**Protein composition of wild-type mouse back skin dermis (rows 1–235 of 1882)**

Back skin from adult wild-type mice was shaved, and the subcutaneous fat layer was scraped off. The dermis was then separated from the epidermis after an overnight cold trypsin incubation, powdered and lysed. These animals served as the untreated reference in a study asking whether the dermal extracellular matrix of different skin regions shapes the ability of SmoM2 oncogene-expressing epidermal cells to form basal cell carcinoma.

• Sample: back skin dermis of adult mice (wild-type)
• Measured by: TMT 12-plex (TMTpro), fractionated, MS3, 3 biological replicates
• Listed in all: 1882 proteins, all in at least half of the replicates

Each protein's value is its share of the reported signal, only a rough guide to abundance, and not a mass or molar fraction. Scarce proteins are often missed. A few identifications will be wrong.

1. Col1a1 | 16%
2. Col1a2 | 7.3%
3. Col3a1 | 3%
4. Fbn1 | 2.9%
5. Dcn | 1.8%
6. Col6a3 | 1.5%
7. Alb | 1.3%
8. Anxa2 | 1.3%
9. H3c2/H3c1/H3-3a/… | 1.3%
10. H4c1 | 1.1%
11. Lum | 0.86%
12. Actb/Actg1 | 0.78%
13. Col6a1 | 0.73%
14. Krt34 | 0.73%
15. Myh11 | 0.72%
16. H2bc4/H2bc18/H2bc9/… | 0.67%
17. Krt87 | 0.59%
18. Krt71 | 0.56%
19. Cpa3 | 0.54%
20. Hspa8 | 0.51%
21. Calr | 0.5%
22. Myh9 | 0.49%
23. Prelp | 0.48%
24. Tf | 0.48%
25. Cma1 | 0.46%
26. Lmna | 0.46%
27. Sod1 | 0.43%
28. Dpt | 0.42%
29. Eef1a1 | 0.42%
30. Actn4 | 0.41%
31. Aldoa | 0.4%
32. Mpz | 0.39%
33. Col6a2 | 0.39%
34. Flna | 0.38%
35. Krt5 | 0.37%
36. Mdh2 | 0.34%
37. Anxa5 | 0.33%
38. Anxa6 | 0.33%
39. Eno1 | 0.33%
40. Serpinb6 | 0.31%
41. Ogn | 0.31%
42. Aspn | 0.31%
43. H1-4 | 0.28%
44. Hsp90ab1 | 0.27%
45. Pkm | 0.27%
46. Vdac2 | 0.26%
47. Gnb2/Gnb4 | 0.25%
48. Col5a1 | 0.25%
49. Aldh3a1 | 0.24%
50. Plec | 0.24%
51. Fabp4 | 0.23%
52. Tkt | 0.23%
53. Krt6a/Krt6b | 0.23%
54. P4hb | 0.22%
55. Col4a1 | 0.22%
56. Atp1a1 | 0.22%
57. Krt27 | 0.21%
58. Col4a2 | 0.21%
59. Anxa1 | 0.21%
60. Prdx1 | 0.2%
61. Dpysl2 | 0.2%
62. Cd36 | 0.19%
63. Sptan1 | 0.19%
64. Gapdh | 0.19%
65. Aco2 | 0.19%
66. Serpina3k | 0.19%
67. Tagln | 0.18%
68. Anpep | 0.18%
69. Serpinh1 | 0.18%
70. Lgals1 | 0.18%
71. Got2 | 0.18%
72. Hsp90b1 | 0.18%
73. Cbr2 | 0.18%
74. Pdia3 | 0.17%
75. Ywhaz | 0.17%
76. Nme1 | 0.17%
77. Mrc1 | 0.17%
78. Hspg2 | 0.17%
79. Mgl2 | 0.17%
80. Thy1 | 0.16%
81. Rpl35a | 0.16%
82. Hspa5 | 0.16%
83. Slc25a4 | 0.16%
84. Fasn | 0.16%
85. Atp5f1a | 0.16%
86. Slc25a5 | 0.16%
87. Sorl1 | 0.16%
88. Atp2a1 | 0.15%
89. Dpep1 | 0.15%
90. Eef2 | 0.15%
91. F13a1 | 0.15%
92. H2-L | 0.15%
93. Aoc3 | 0.15%
94. Atp5f1b | 0.15%
95. Dsp | 0.15%
96. Ppia | 0.15%
97. Epx | 0.15%
98. Ywhae | 0.14%
99. Rps3a | 0.14%
100. Anxa8 | 0.14%
101. Glud1 | 0.14%
102. Sptbn1 | 0.13%
103. Sod2 | 0.13%
104. Krt77 | 0.13%
105. Postn | 0.13%
106. H2ac11/H2ac4/Hist1h2an/… | 0.13%
107. Dync1h1 | 0.13%
108. Cyb5r3 | 0.13%
109. Nid1 | 0.13%
110. Bgn | 0.13%
111. Mdh1 | 0.13%
112. Tgfbi | 0.13%
113. Lama2 | 0.13%
114. Uqcrc2 | 0.13%
115. Acta1 | 0.13%
116. Sfn | 0.13%
117. Cltc | 0.13%
118. Pfn1 | 0.12%
119. Col6a5 | 0.12%
120. Rps4x | 0.12%
121. Tpi1 | 0.12%
122. Apoh | 0.12%
123. Lamc1 | 0.12%
124. Cfl1 | 0.12%
125. Xdh | 0.12%
126. Srpx | 0.12%
127. Flnb | 0.12%
128. Ppib | 0.12%
129. Tnxb | 0.12%
130. S100a4 | 0.12%
131. Eno3 | 0.11%
132. Gsn | 0.11%
133. Col12a1 | 0.11%
134. Hadhb | 0.11%
135. Itgb1 | 0.11%
136. Lgals7 | 0.11%
137. Vcl | 0.11%
138. Aldh2 | 0.11%
139. Mylk | 0.11%
140. Tmem43 | 0.11%
141. H1-5 | 0.11%
142. Tln1 | 0.11%
143. Hspd1 | 0.11%
144. Mcpt4 | 0.11%
145. Uba1 | 0.1%
146. Lrp1 | 0.1%
147. H1-3 | 0.1%
148. Ftl1 | 0.1%
149. Atp5f1c | 0.1%
150. Hsd17b4 | 0.1%
151. Txn | 0.1%
152. Rap1b | 0.099%
153. Rps19 | 0.099%
154. Fabp5 | 0.099%
155. Lamb1 | 0.098%
156. Rpl6 | 0.098%
157. Fth1 | 0.098%
158. Wdr1 | 0.097%
159. Tgm2 | 0.097%
160. Cs | 0.096%
161. Tpm4 | 0.096%
162. Cdc42 | 0.094%
163. Fhl1 | 0.094%
164. Acadl | 0.093%
165. Ahnak | 0.092%
166. Myof | 0.092%
167. Ldha | 0.091%
168. Coch | 0.09%
169. Pygb | 0.09%
170. Rps3 | 0.089%
171. Serpinb1a | 0.089%
172. Gzmc | 0.089%
173. Arhgdia | 0.088%
174. Dld | 0.088%
175. Krt17 | 0.087%
176. Iqgap1 | 0.087%
177. Rps11 | 0.086%
178. Fbn2 | 0.086%
179. Lamb2 | 0.085%
180. Tuba1c/Tuba1a/Tuba3a | 0.085%
181. Cyp2f2 | 0.085%
182. Gpi | 0.085%
183. Acaa2 | 0.085%
184. Mfap2 | 0.084%
185. Fcgr2/Fcgr3 | 0.083%
186. Cox4i1 | 0.081%
187. Prdx5 | 0.08%
188. Msn | 0.079%
189. Cct6a | 0.079%
190. Rps9 | 0.078%
191. Rpn1 | 0.078%
192. Lamp1 | 0.077%
193. Hk1 | 0.077%
194. Rplp0 | 0.075%
195. Ap2a2 | 0.074%
196. Cd163 | 0.074%
197. Rab1a | 0.074%
198. Rps27a/Uba52/Ubb/… | 0.074%
199. Anxa4 | 0.074%
200. Serpina1c/Serpina1a | 0.073%
201. Acsl1 | 0.073%
202. Nid2 | 0.071%
203. Rps17 | 0.07%
204. Taldo1 | 0.07%
205. Ndufs1 | 0.069%
206. Ehd2 | 0.069%
207. Atp5pb | 0.068%
208. Rack1 | 0.068%
209. Asah1 | 0.068%
210. Sri | 0.067%
211. Rab7a | 0.067%
212. H1-0 | 0.066%
213. Col7a1 | 0.066%
214. Hadha | 0.066%
215. Sucla2 | 0.065%
216. Cacna1h | 0.065%
217. Tubb4b/Tubb4a | 0.065%
218. Serpina3b | 0.065%
219. Pdia4 | 0.064%
220. Tmed9 | 0.064%
221. Hpx | 0.063%
222. Rps16 | 0.063%
223. Nt5e | 0.062%
224. Krt75 | 0.062%
225. Sdha | 0.062%
226. Myl6 | 0.061%
227. Crbn | 0.061%
228. Ap2m1 | 0.061%
229. Rps12 | 0.061%
230. Dynll1 | 0.061%
231. Apoa1 | 0.061%
232. Tpm1 | 0.061%
233. Ctsd | 0.06%
234. Atp2a2 | 0.06%
235. Hal | 0.06%

Type I collagen chains stand well above everything else, followed by type III collagen, fibrillin-1 and decorin, giving a fibrillar-collagen-rich matrix profile. Hair shaft and inner root sheath keratins (Krt34, Krt87, Krt71) come from hair follicles embedded in the dermis. Smooth-muscle myosin Myh11 probably comes from vessels and arrector pili muscles, and the mast cell proteases Cpa3 and chymase come from resident dermal mast cells.